MCM4 DNA helicase in Chlorocebus sabaeus

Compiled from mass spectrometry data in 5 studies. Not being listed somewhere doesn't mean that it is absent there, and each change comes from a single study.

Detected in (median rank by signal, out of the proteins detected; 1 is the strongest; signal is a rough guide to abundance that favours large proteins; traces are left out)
  Vero E6 cells (Chlorocebus sabaeus with Severe acute respiratory syndrome coronavirus 2)  no. 330 of 4300 (4 studies, 270 to 510)
  Vero E6 cells  no. 360 of 5100 (2 studies, 270 to 460)
  COS-7 cells  no. 520 of 7900 (1 study)